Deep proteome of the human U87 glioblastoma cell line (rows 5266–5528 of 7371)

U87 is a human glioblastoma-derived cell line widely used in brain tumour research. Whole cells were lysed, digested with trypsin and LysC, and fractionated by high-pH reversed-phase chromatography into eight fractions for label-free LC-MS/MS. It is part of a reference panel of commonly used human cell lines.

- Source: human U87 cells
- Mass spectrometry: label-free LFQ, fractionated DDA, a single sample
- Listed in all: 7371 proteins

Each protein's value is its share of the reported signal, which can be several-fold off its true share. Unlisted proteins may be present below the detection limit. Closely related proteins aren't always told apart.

| Rank | Symbol | Description | Share (ppm) |
| --- | --- | --- | --- |
| 5266 | PBX2 | Pre-B-cell leukemia transcription factor 2 | 6.2 |
| 5267 | CBX4 | E3 SUMO-protein ligase CBX4 | 6.2 |
| 5268 | NOMO2/NOMO3 | BOS complex subunit NOMO2 | 6.2 |
| 5269 | LONP2 | Lon protease homolog 2, peroxisomal | 6.2 |
| 5270 | GCAT | 2-amino-3-ketobutyrate coenzyme A ligase, mitochondrial | 6.2 |
| 5271 | DCAF16 | DDB1- and CUL4-associated factor 16 | 6.2 |
| 5272 | IMPA2 | Inositol monophosphatase 2 | 6.2 |
| 5273 | PHF14 | PHD finger protein 14 | 6.2 |
| 5274 | SUPT7L | STAGA complex 65 subunit gamma | 6.2 |
| 5275 | MRTFA | Myocardin-related transcription factor A | 6.2 |
| 5276 | TXNL4A | Thioredoxin-like protein 4A | 6.2 |
| 5277 | ENO3 | Beta-enolase | 6.2 |
| 5278 | MAPK9 | Mitogen-activated protein kinase 9 | 6.2 |
| 5279 | NCAPH2 | Condensin-2 complex subunit H2 | 6.2 |
| 5280 | NMT2 | Glycylpeptide N-tetradecanoyltransferase 2 | 6.2 |
| 5281 | TMEM175 | Endosomal/lysosomal proton channel TMEM175 | 6.2 |
| 5282 | MAPKAPK5 | MAP kinase-activated protein kinase 5 | 6.1 |
| 5283 | KAT8 | Histone acetyltransferase KAT8 | 6.1 |
| 5284 | NKAP | NF-kappa-B-activating protein | 6.1 |
| 5285 | CMTM3 | CKLF-like MARVEL transmembrane domain-containing protein 3 | 6.1 |
| 5286 | STRIP2 | Striatin-interacting protein 2 | 6.1 |
| 5287 | MKKS | Alternative protein MKKS | 6.1 |
| 5288 | STX17 | Syntaxin-17 | 6.1 |
| 5289 | CDR2L | Cerebellar degeneration-related protein 2-like | 6.1 |
| 5290 | SH2B1 | SH2B adapter protein 1 | 6.1 |
| 5291 | TLCD3A | TLC domain-containing protein 3A | 6.1 |
| 5292 | NSMAF | Protein FAN | 6.1 |
| 5293 | CENPS | Centromere protein S | 6.1 |
| 5294 | VEZF1 | Vascular endothelial zinc finger 1 | 6.1 |
| 5295 | F3 | Tissue factor | 6.1 |
| 5296 | GLIPR2 | Golgi-associated plant pathogenesis-related protein 1 | 6.1 |
| 5297 | FPGT | Fucose-1-phosphate guanylyltransferase | 6.1 |
| 5298 | PPP3CC | Serine/threonine-protein phosphatase 2B catalytic subunit gamma isoform | 6.1 |
| 5299 | CAMK4 | Calcium/calmodulin-dependent protein kinase type IV | 6.1 |
| 5300 | TMEM179B | Transmembrane protein 179B | 6.1 |
| 5301 | VANGL1 | Vang-like protein 1 | 6.1 |
| 5302 | LAPTM4A | Lysosomal-associated transmembrane protein 4A | 6.1 |
| 5303 | CPQ | Carboxypeptidase Q | 6 |
| 5304 | RIGI | Antiviral innate immune response receptor RIG-I | 6 |
| 5305 | BORCS6 | BLOC-1-related complex subunit 6 | 6 |
| 5306 | NSMCE1 | Non-structural maintenance of chromosomes element 1 homolog | 6 |
| 5307 | BICD1 | Protein bicaudal D homolog 1 | 6 |
| 5308 | MED29 | Mediator of RNA polymerase II transcription subunit 29 | 6 |
| 5309 | SNF8 | Vacuolar-sorting protein SNF8 | 6 |
| 5310 | B3GALT6 | Beta-1,3-galactosyltransferase 6 | 6 |
| 5311 | CHCHD10 | Coiled-coil-helix-coiled-coil-helix domain-containing protein 10, mitochondrial | 6 |
| 5312 | CD81 | CD81 antigen | 6 |
| 5313 | SYF2 | Pre-mRNA-splicing factor SYF2 | 6 |
| 5314 | SLC5A3 | Sodium/myo-inositol cotransporter | 6 |
| 5315 | MIB1 | E3 ubiquitin-protein ligase MIB1 | 6 |
| 5316 | BRD7 | Bromodomain-containing protein 7 | 6 |
| 5317 | SURF1 | Surfeit locus protein 1 | 6 |
| 5318 | ASNSD1 |  | 6 |
| 5319 | MED21 | Mediator of RNA polymerase II transcription subunit 21 | 6 |
| 5320 | ENTPD5 | Nucleoside diphosphate phosphatase ENTPD5 | 6 |
| 5321 | FAS | Tumor necrosis factor receptor superfamily member 6 | 6 |
| 5322 | HLA-B | HLA class I histocompatibility antigen, B alpha chain | 6 |
| 5323 | INTS12 | Integrator complex subunit 12 | 5.9 |
| 5324 | KMT2B | Histone-lysine N-methyltransferase 2B | 5.9 |
| 5325 | GOLGA7 | Golgin subfamily A member 7 | 5.9 |
| 5326 | EP300 | Histone acetyltransferase p300 | 5.9 |
| 5327 | WWOX | WW domain-containing oxidoreductase | 5.9 |
| 5328 | DGKA | Diacylglycerol kinase alpha | 5.9 |
| 5329 | ARSB | Arylsulfatase B | 5.9 |
| 5330 | KYAT1 | Kynurenine--oxoglutarate transaminase 1 | 5.9 |
| 5331 | GRTP1 | Growth hormone-regulated TBC protein 1 | 5.9 |
| 5332 | STAT5A | Signal transducer and activator of transcription 5A | 5.9 |
| 5333 | TMEM161A | Transmembrane protein 161A | 5.9 |
| 5334 | NAGA | Alpha-N-acetylgalactosaminidase | 5.9 |
| 5335 | MTM1 | Myotubularin | 5.9 |
| 5336 | PPTC7 | Protein phosphatase PTC7 homolog | 5.9 |
| 5337 | AGO1 | Protein argonaute-1 | 5.9 |
| 5338 | TBC1D32 | Protein broad-minded | 5.9 |
| 5339 | TRAPPC13 | Trafficking protein particle complex subunit 13 | 5.9 |
| 5340 | B4GALT7 | Beta-1,4-galactosyltransferase 7 | 5.9 |
| 5341 | ZBTB7A | Zinc finger and BTB domain-containing protein 7A | 5.8 |
| 5342 | RAP1A | Ras-related protein Rap-1A | 5.8 |
| 5343 | PINX1 | PIN2/TERF1-interacting telomerase inhibitor 1 | 5.8 |
| 5344 | PEX2 | Peroxisome biogenesis factor 2 | 5.8 |
| 5345 | FERMT3 | Fermitin family homolog 3 | 5.8 |
| 5346 | GINS3 | DNA replication complex GINS protein PSF3 | 5.8 |
| 5347 | TEAD1 | Transcriptional enhancer factor TEF-1 | 5.8 |
| 5348 | TMEM160 | Transmembrane protein 160 | 5.8 |
| 5349 | CREBZF | CREB/ATF bZIP transcription factor | 5.8 |
| 5350 | VWA5A | von Willebrand factor A domain-containing protein 5A | 5.8 |
| 5351 | FER | Tyrosine-protein kinase Fer | 5.8 |
| 5352 | B3KVU7 | cDNA FLJ41544 fis, clone CERVX2002430, highly similar to Vesicle-associated membrane protein-associated protein B/C | 5.8 |
| 5353 | FCHSD1 | F-BAR and double SH3 domains protein 1 | 5.8 |
| 5354 | TRIQK | Triple QxxK/R motif-containing protein | 5.8 |
| 5355 | AFF4 | AF4/FMR2 family member 4 | 5.8 |
| 5356 | C8orf33 | UPF0488 protein C8orf33 | 5.8 |
| 5357 | EVA1A | Protein eva-1 homolog A | 5.8 |
| 5358 | INPP1 | Inositol polyphosphate 1-phosphatase | 5.8 |
| 5359 | C9orf40 | Uncharacterized protein C9orf40 | 5.8 |
| 5360 | DNAJB14 | DnaJ homolog subfamily B member 14 | 5.8 |
| 5361 | CEP152 | Centrosomal protein of 152 kDa | 5.8 |
| 5362 | PRR14L | Protein PRR14L | 5.7 |
| 5363 | PUS7L | Pseudouridylate synthase PUS7L | 5.7 |
| 5364 | ABCC4 | ATP-binding cassette sub-family C member 4 | 5.7 |
| 5365 | DHRSX | Polyprenol dehydrogenase | 5.7 |
| 5366 | WWP1 | NEDD4-like E3 ubiquitin-protein ligase WWP1 | 5.7 |
| 5367 | C2orf76 | UPF0538 protein C2orf76 | 5.7 |
| 5368 | FOSL2 | Fos-related antigen 2 | 5.7 |
| 5369 | SPAST | Spastin | 5.7 |
| 5370 | GAMT | Guanidinoacetate N-methyltransferase | 5.7 |
| 5371 | ZFX | Zinc finger X-chromosomal protein | 5.7 |
| 5372 | ESPN | Espin | 5.7 |
| 5373 | MBOAT2 | Membrane-bound glycerophospholipid O-acyltransferase 2 | 5.7 |
| 5374 | ND1 | NADH-ubiquinone oxidoreductase chain 1 | 5.7 |
| 5375 | MANBA | Beta-mannosidase | 5.7 |
| 5376 | CCDC127 | Coiled-coil domain-containing protein 127 | 5.7 |
| 5377 | PLTP | Phospholipid transfer protein | 5.7 |
| 5378 | POMK | Protein O-mannose kinase | 5.7 |
| 5379 | DPH6 | Diphthine--ammonia ligase | 5.7 |
| 5380 | ZFHX4 | Zinc finger homeobox protein 4 | 5.7 |
| 5381 | B4GAT1 | Beta-1,4-glucuronyltransferase 1 | 5.7 |
| 5382 | TSR3 | 18S rRNA aminocarboxypropyltransferase | 5.6 |
| 5383 | AUH | Methylglutaconyl-CoA hydratase, mitochondrial | 5.6 |
| 5384 | CCNDBP1 | Cyclin-D1-binding protein 1 | 5.6 |
| 5385 | RPUSD4 | Pseudouridylate synthase RPUSD4, mitochondrial | 5.6 |
| 5386 | DCAF5 | DDB1- and CUL4-associated factor 5 | 5.6 |
| 5387 | DIP2A | Disco-interacting protein 2 homolog A | 5.6 |
| 5388 | GPN2 | GPN-loop GTPase 2 | 5.6 |
| 5389 | GAS8 | Dynein regulatory complex subunit 4 | 5.6 |
| 5390 | DNAJC15 | DnaJ homolog subfamily C member 15 | 5.6 |
| 5391 | UMAD1 | UBAP1-MVB12-associated (UMA)-domain containing protein 1 | 5.6 |
| 5392 | ABHD5 | 1-acylglycerol-3-phosphate O-acyltransferase ABHD5 | 5.6 |
| 5393 | MED20 | Mediator of RNA polymerase II transcription subunit 20 | 5.6 |
| 5394 | SMAD5 | Mothers against decapentaplegic homolog 5 | 5.6 |
| 5395 | DUSP11 | RNA/RNP complex-1-interacting phosphatase | 5.6 |
| 5396 | SLC30A7 | Zinc transporter 7 | 5.6 |
| 5397 | VMA21 | Vacuolar ATPase assembly integral membrane protein VMA21 | 5.6 |
| 5398 | SLC39A11 | Zinc transporter ZIP11 | 5.6 |
| 5399 | TMEM223 | Transmembrane protein 223 | 5.6 |
| 5400 | PRKAR1B | cAMP-dependent protein kinase type I-beta regulatory subunit | 5.6 |
| 5401 | PIGU | GPI-anchor transamidase component PIGU | 5.5 |
| 5402 | ATG101 | Autophagy-related protein 101 | 5.5 |
| 5403 | MRFAP1 | MORF4 family-associated protein 1 | 5.5 |
| 5404 | STIM2 | Stromal interaction molecule 2 | 5.5 |
| 5405 | BAG4 | BAG family molecular chaperone regulator 4 | 5.5 |
| 5406 | CENPX | Centromere protein X | 5.5 |
| 5407 | BLTP3B | Bridge-like lipid transfer protein family member 3B | 5.5 |
| 5408 | PIGG | GPI ethanolamine phosphate transferase 2, catalytic subunit | 5.5 |
| 5409 | PDCL | Phosducin-like protein | 5.5 |
| 5410 | CTIF | CBP80/20-dependent translation initiation factor | 5.5 |
| 5411 | VARS2 | Valine--tRNA ligase, mitochondrial | 5.5 |
| 5412 | CNNM4 | Metal transporter CNNM4 | 5.5 |
| 5413 | HMCES | Abasic site processing protein HMCES | 5.5 |
| 5414 | SH3BP5L | SH3 domain-binding protein 5-like | 5.5 |
| 5415 | RP9 | Retinitis pigmentosa 9 protein | 5.5 |
| 5416 | WDR7 | WD repeat-containing protein 7 | 5.5 |
| 5417 | NUBPL | Iron-sulfur cluster transfer protein NUBPL | 5.5 |
| 5418 | TBC1D24 | TBC1 domain family member 24 | 5.5 |
| 5419 | RASSF8 | Ras association domain-containing protein 8 | 5.5 |
| 5420 | PPP1R35 | Protein phosphatase 1 regulatory subunit 35 | 5.5 |
| 5421 | KRT16 | Keratin, type I cytoskeletal 16 | 5.5 |
| 5422 | FBXO21 | F-box only protein 21 | 5.4 |
| 5423 | ZFAND6 | AN1-type zinc finger protein 6 | 5.4 |
| 5424 | SLC12A9 | Solute carrier family 12 member 9 | 5.4 |
| 5425 | CEP44 | Centrosomal protein of 44 kDa | 5.4 |
| 5426 | EVI5L | EVI5-like protein | 5.4 |
| 5427 | C11orf54 | Ester hydrolase C11orf54 | 5.4 |
| 5428 | CEP192 | Centrosomal protein of 192 kDa | 5.4 |
| 5429 | KDM4A | Lysine-specific demethylase 4A | 5.4 |
| 5430 | CRTC1 | CREB-regulated transcription coactivator 1 | 5.4 |
| 5431 | ATN1 | Atrophin-1 | 5.4 |
| 5432 | SPTY2D1 | Protein SPT2 homolog | 5.4 |
| 5433 | CIB1 | Calcium and integrin-binding protein 1 | 5.4 |
| 5434 | DHRS7B | Dehydrogenase/reductase SDR family member 7B | 5.4 |
| 5435 | CMTR2 | Cap-specific mRNA (nucleoside-2'-O-)-methyltransferase 2 | 5.4 |
| 5436 | TRAPPC2L | Trafficking protein particle complex subunit 2-like protein | 5.4 |
| 5437 | MTFR1 | Mitochondrial fission regulator 1 | 5.4 |
| 5438 | MOB2 | MOB kinase activator 2 | 5.4 |
| 5439 | TTC38 | Tetratricopeptide repeat protein 38 | 5.4 |
| 5440 | C5orf24 | UPF0461 protein C5orf24 | 5.4 |
| 5441 | OSBPL2 | Oxysterol-binding protein-related protein 2 | 5.4 |
| 5442 | SLC35F2 | Solute carrier family 35 member F2 | 5.4 |
| 5443 | CEP112 | Centrosomal protein of 112 kDa | 5.4 |
| 5444 | RAB43 | Ras-related protein Rab-43 | 5.4 |
| 5445 | KIF20A | Kinesin-like protein KIF20A | 5.4 |
| 5446 | MTERF3 | Transcription termination factor 3, mitochondrial | 5.3 |
| 5447 | JAM3 | Junctional adhesion molecule C | 5.3 |
| 5448 | ZNF143 | Zinc finger protein 143 | 5.3 |
| 5449 | HAUS3 | HAUS augmin-like complex subunit 3 | 5.3 |
| 5450 | SNRNP27 | U4/U6.U5 small nuclear ribonucleoprotein 27 kDa protein | 5.3 |
| 5451 | SEMA3A | Semaphorin-3A | 5.3 |
| 5452 | SELENOF | Selenoprotein F | 5.3 |
| 5453 | ZNF706 | Zinc finger protein 706 | 5.3 |
| 5454 | NFAT5 | Nuclear factor of activated T-cells 5 | 5.3 |
| 5455 | BCAS3 | BCAS3 microtubule associated cell migration factor | 5.3 |
| 5456 | COMMD7 | COMM domain-containing protein 7 | 5.3 |
| 5457 | TMEM230 | Transmembrane protein 230 | 5.3 |
| 5458 | VPS37B | Vacuolar protein sorting-associated protein 37B | 5.3 |
| 5459 | WDR76 | WD repeat-containing protein 76 | 5.3 |
| 5460 | DENND4C | DENN domain-containing protein 4C | 5.3 |
| 5461 | DDX49 | Probable ATP-dependent RNA helicase DDX49 | 5.3 |
| 5462 | AGFG2 | Arf-GAP domain and FG repeat-containing protein 2 | 5.3 |
| 5463 | KNSTRN | Small kinetochore-associated protein | 5.3 |
| 5464 | NEURL4 | Neuralized-like protein 4 | 5.3 |
| 5465 | ABCB6 | ATP-binding cassette sub-family B member 6 | 5.3 |
| 5466 | ORC1 | Origin recognition complex subunit 1 | 5.3 |
| 5467 | EPB41L1 | Band 4.1-like protein 1 | 5.3 |
| 5468 | DENND3 | DENN domain-containing protein 3 | 5.2 |
| 5469 | TANC1 | Protein TANC1 | 5.2 |
| 5470 | YIPF1 | Protein YIPF1 | 5.2 |
| 5471 | CRELD2 | Protein disulfide isomerase CRELD2 | 5.2 |
| 5472 | ANKRD40 | Ankyrin repeat domain-containing protein 40 | 5.2 |
| 5473 | MZT1 | Mitotic-spindle organizing protein 1 | 5.2 |
| 5474 | SP1 | Transcription factor Sp1 | 5.2 |
| 5475 | RC3H2 | Roquin-2 | 5.2 |
| 5476 | SNIP1 | Smad nuclear-interacting protein 1 | 5.2 |
| 5477 | ENOSF1 | Mitochondrial enolase superfamily member 1 | 5.2 |
| 5478 | RAD54L2 | Helicase ARIP4 | 5.2 |
| 5479 | PNPLA8 | Calcium-independent phospholipase A2-gamma | 5.2 |
| 5480 | NXT1 | NTF2-related export protein 1 | 5.1 |
| 5481 | ROBO1 | Roundabout homolog 1 | 5.1 |
| 5482 | B2R8U0 | cDNA, FLJ94063, highly similar to Homo sapiens activating transcription factor 7 (ATF7), mRNA | 5.1 |
| 5483 | TAF2 | Transcription initiation factor TFIID subunit 2 | 5.1 |
| 5484 | KHDC4 | KH homology domain-containing protein 4 | 5.1 |
| 5485 | DIS3L | DIS3-like exonuclease 1 | 5.1 |
| 5486 | C15orf40 | UPF0235 protein C15orf40 | 5.1 |
| 5487 | TUSC1 | Tumor suppressor candidate gene 1 protein | 5.1 |
| 5488 | BMP2K | BMP-2-inducible protein kinase | 5.1 |
| 5489 | CLEC11A | C-type lectin domain family 11 member A | 5.1 |
| 5490 | PRXL2C | Peroxiredoxin-like 2C | 5.1 |
| 5491 | TBC1D25 | TBC1 domain family member 25 | 5.1 |
| 5492 | PHKA2 | Phosphorylase b kinase regulatory subunit alpha, liver isoform | 5.1 |
| 5493 | SELENOK | Selenoprotein K | 5.1 |
| 5494 | SIRT3 | NAD-dependent protein deacetylase sirtuin-3, mitochondrial | 5.1 |
| 5495 | SLC2A6 | Solute carrier family 2, facilitated glucose transporter member 6 | 5.1 |
| 5496 | JUNB | Transcription factor JunB | 5.1 |
| 5497 | CNOT6L | CCR4-NOT transcription complex subunit 6-like | 5.1 |
| 5498 | SVIP | Small VCP/p97-interacting protein | 5.1 |
| 5499 | TPCN1 | Two pore channel protein 1 | 5.1 |
| 5500 | SLC38A10 | Solute carrier family 38 member 10 | 5.1 |
| 5501 | MYPN | Myopalladin | 5.1 |
| 5502 | NEDD1 | Protein NEDD1 | 5.1 |
| 5503 | SNX33 | Sorting nexin-33 | 5.1 |
| 5504 | CRBN | Protein cereblon | 5.1 |
| 5505 | ARK2N | Protein ARK2N | 5.1 |
| 5506 | HSPA1L | Heat shock 70 kDa protein 1-like | 5 |
| 5507 | IL13RA2 | Interleukin-13 receptor subunit alpha-2 | 5 |
| 5508 | LPIN1 | Phosphatidate phosphatase LPIN1 | 5 |
| 5509 | WDR24 | GATOR2 complex protein WDR24 | 5 |
| 5510 | TBC1D2B | TBC1 domain family member 2B | 5 |
| 5511 | NUSAP1 | Nucleolar and spindle-associated protein 1 | 5 |
| 5512 | MAP2K7 | Dual specificity mitogen-activated protein kinase kinase 7 | 5 |
| 5513 | NAV2 | Neuron navigator 2 | 5 |
| 5514 | KCTD18 | BTB/POZ domain-containing protein KCTD18 | 5 |
| 5515 | ATRIP | ATR-interacting protein | 5 |
| 5516 | TRPS1 | Zinc finger transcription factor Trps1 | 5 |
| 5517 | TAX1BP1 | Tax1-binding protein 1 | 5 |
| 5518 | B4GALT1 | Beta-1,4-galactosyltransferase 1 | 5 |
| 5519 | C14orf119 | Uncharacterized protein C14orf119 | 5 |
| 5520 | SEMA4B | Semaphorin-4B | 5 |
| 5521 | ZEB2 | Zinc finger E-box-binding homeobox 2 | 5 |
| 5522 | MRPS21 | Small ribosomal subunit protein bS21m | 5 |
| 5523 | B4DLY4 | Aconitate hydratase, mitochondrial | 5 |
| 5524 | SSH1 | Protein phosphatase Slingshot homolog 1 | 4.9 |
| 5525 | RNF11 | RING finger protein 11 | 4.9 |
| 5526 | TRIM23 | E3 ubiquitin-protein ligase TRIM23 | 4.9 |
| 5527 | RIOK1 | Serine/threonine-protein kinase RIO1 | 4.9 |
| 5528 | IL6ST | Interleukin-6 receptor subunit beta | 4.9 |